Title: ACTL6A – ACTL6A protein, Bos taurus

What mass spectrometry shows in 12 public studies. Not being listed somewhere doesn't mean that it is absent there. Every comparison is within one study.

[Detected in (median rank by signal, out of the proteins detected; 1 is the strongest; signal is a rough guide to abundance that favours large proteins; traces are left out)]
- myoblasts — #590 of 4800 (1 study)
- MDBK cells (Bos taurus with Caprine alphaherpesvirus 1) — #780 of 3100 (1 study)
- MDBK cells — #780 of 3100 (1 study)
- submandibular gland — #890 of 3100 (1 study)
- arcuate nucleus — #1500 of 4300 (1 study)
- testis — #1600 of 4400 (1 study)
- blastocyst — #1200 of 2300 (1 study)
- granulosa cells — #1700 of 4100 (1 study)
- cumulus cells — #1200 of 2100 (1 study)
- anterior pituitary — #1800 of 3800 (1 study)
- rumen epithelium — #1700 of 3000 (1 study)
- kidney — #3300 of 5200 (1 study)

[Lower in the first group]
- conventional differentiation medium vs undifferentiated myoblasts in myoblast medium, in primary bovine myoblast lines derived from skeletal muscle and expanded in culture: 1.5-fold (n=2)

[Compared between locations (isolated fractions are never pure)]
- endometrium vs oviduct, in Bos taurus decellularized extracellular matrix: 1.8-fold higher (n=10)